## Rattus norvegicus Caprin-1 (Caprin1)

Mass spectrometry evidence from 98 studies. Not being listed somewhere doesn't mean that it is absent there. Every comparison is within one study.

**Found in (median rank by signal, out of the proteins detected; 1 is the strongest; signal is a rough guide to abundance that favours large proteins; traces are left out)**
- heart primordium; #180 of 7200 (1 study)
- primitive heart tube; #270 of 7100 (1 study)
- INS-1 cells; #310 of 5000 (1 study)
- INS-1 832/13 cells; #250 of 3200 (1 study)
- INS-1E cells; #430 of 6300 (2 studies, 280 to 580)
- RCS cells; #370 of 3400 (1 study)
- bone marrow mesenchymal stromal cells; #560 of 7300 (1 study)
- oligodendrocyte precursor cells; #410 of 3400 (1 study)
- cortical neurons; #410 of 3300 (2 studies, 360 to 470)
- cultured neuronal cells; #600 of 6300 (1 study)
- cardiac fibroblasts; #410 of 2800 (1 study)
- R28 cells; #510 of 4200 (1 study)
- astrocytes; #500 of 3700 (1 study)
- frontal cortex; #670 of 5800 (2 studies, 360 to 990)
- cardiomyocytes; #530 of 3500 (4 studies, 410 to 650)
- visual cortex; #440 of 1900 (1 study)
- ovary; #560 of 2400 (1 study)
- heart ventricle; #530 of 2100 (1 study)
- intestinal fluid; #260 of 480 (1 study)
- PC12 cells; #700 of 3600 (3 studies, 510 to 1500)
- spleen; #610 of 2600 (1 study)
- thymus; #800 of 3800 (1 study)
- cerebellum molecular layer; #1000 of 5100 (1 study)
- cerebellar white matter; #1000 of 4900 (1 study)
- heart; #1000 of 4000 (11 studies, middle half 800 to 1400)
- lung; #1200 of 5100 (3 studies, 1100 to 1300)
- submandibular gland; #1200 of 4700 (1 study)
- medial prefrontal cortex; #1200 of 4500 (1 study)
- kidney; #1100 of 4000 (6 studies, 890 to 1200)
- atrial cardiomyocytes; #1200 of 4400 (1 study)
- left ventricle; #1400 of 5400 (1 study)
- NR8383 cells; #1100 of 3700 (2 studies, 860 to 1400)
- prostate; #1200 of 3900 (1 study)
- hippocampus; #1300 of 4800 (7 studies, 850 to 2200)
- NR8383 macrophages; #700 of 1300 (1 study)
- medial amygdala; #1300 of 4500 (1 study)
- right ventricle; #1400 of 5300 (1 study)
- right atrium; #1500 of 5700 (1 study)
- cardiomyocyte-neuron co-culture; #990 of 2500 (1 study)
- C6 cells; #740 of 1300 (1 study)
- testis; #1100 of 3000 (4 studies, 860 to 1300)
- ependymal cells; #690 of 1100 (1 study)
- neurointermediate lobe of pituitary; #1800 of 7400 (2 studies, 1600 to 2000)
- left atrium; #1600 of 5600 (1 study)
- liver; #1200 of 3300 (12 studies, middle half 1100 to 1400)
- bronchoalveolar lavage fluid; #710 of 1100 (1 study)
- spinal dorsal horn; #890 of 1700 (1 study)
- heart left ventricle; #1300 of 3300 (4 studies, 700 to 1800)
- glomerulus; #1800 of 6200 (1 study)
- lateral septum; #1400 of 3800 (1 study)
- brain; #1300 of 3200 (9 studies, middle half 1200 to 1700)
- kidney tubules; #1800 of 5900 (1 study)
- spinal cord; #1800 of 5500 (4 studies, 1200 to 2500)
- skeletal muscle; #1300 of 2600 (2 studies, 1100 to 1500)
- colon; #1100 of 1800 (1 study)
- Sertoli cells; #1800 of 4400 (1 study)
- biotube graft; #1100 of 1600 (1 study)
- spermatids; #1800 of 4200 (1 study)
- nucleus accumbens; #2200 of 5900 (2 studies, 2000 to 2300)
- spermatocytes; #1900 of 4300 (1 study)
- neocortex; #1700 of 3300 (1 study)
- trigeminal ganglion; #2300 of 4800 (1 study)

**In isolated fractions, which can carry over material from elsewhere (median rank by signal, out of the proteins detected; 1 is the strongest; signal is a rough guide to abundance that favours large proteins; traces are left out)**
- INS-1E cells, membranes; #340 of 9300 (1 study)
- INS-1E cells, nucleus; #660 of 9300 (1 study)
- PC12 cells, culture medium; #360 of 1900 (1 study)
- cultured neurons, membranes; #430 of 2300 (1 study)
- cultured neuronal cells, culture medium; #510 of 2900 (1 study)
- INS-1E cells, cytoplasm; #1000 of 6800 (1 study)
- L6 myoblasts, membranes; #1200 of 6200 (1 study)
- liver, microsomes; #1200 of 5400 (1 study)
- hippocampus, synaptoneurosomes; #1000 of 3800 (1 study)
- frontal cortex, synaptosomes; #1900 of 6700 (1 study)

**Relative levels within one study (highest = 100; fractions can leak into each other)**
- spleen 100, kidney 74, liver 71, testis 54, down to skeletal muscle 34
- fractions of INS-1E cells: membranes 100, nucleus 86, whole 52, cytoplasm 37

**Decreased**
- thapsigargin 200 nM (24 h) vs untreated [rat INS-1E insulinoma cells]: 1.3× (n=2)
- 3 days of differentiation vs undifferentiated myoblasts [membrane-enriched fraction of rat L6 myoblast cell line differentiated into myotubes]: 1.3× (n=3)
- 7-day myotubes vs undifferentiated myoblasts [membrane-enriched fraction of rat L6 myoblast cell line differentiated into myotubes]: 1.6× (n=3)
- morphine (10 mg/kg daily, 10 days) vs saline control [liver microsomal fraction of adult male Wistar rats]: 1.7× (n=3)
- 6 days of differentiation vs undifferentiated [primary oligodendrocyte precursor cells from neonatal rat cortex, differentiated in culture]: 1.6× (n=2)
- Torin1 vs untreated, Fam134a knockout [rat RCS chondrosarcoma cells]: 1.7× (n=4)
- Torin1 vs untreated, Fam134a/b/c triple knockout [rat RCS chondrosarcoma cells]: 1.6× (n=4)
- Torin1 vs untreated, Tex264 knockout [rat RCS chondrosarcoma cells]: 1.7× (n=4)

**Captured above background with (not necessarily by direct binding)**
- catalytically inactive Tent5a M1 pull-down vs uninduced control pull-down [anti-HA pull-downs from rat INS-1E cells]: 19× (n=4)

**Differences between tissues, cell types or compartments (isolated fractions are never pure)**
- cardiac fibroblasts vs cardiomyocytes [Rattus norvegicus]: 1.7× higher (n=3)
- cytoplasm vs total lysate [Rattus norvegicus INS-1E cells]: 1.9× lower (n=3)
- membrane fraction vs total lysate [Rattus norvegicus INS-1E cells]: 1.5× higher (n=3)
- skeletal muscle vs liver, both fresh frozen [Rattus norvegicus]: 2.1× lower (n=4)
- leg muscle vs kidney [Rattus norvegicus]: 1.5× lower (n=4)

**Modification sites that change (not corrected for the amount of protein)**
- S304 phosphorylation (Q5M9G3): hyperosmotic stress vs untreated [differentiated rat L6 myotubes]: 3.3× higher (n=3)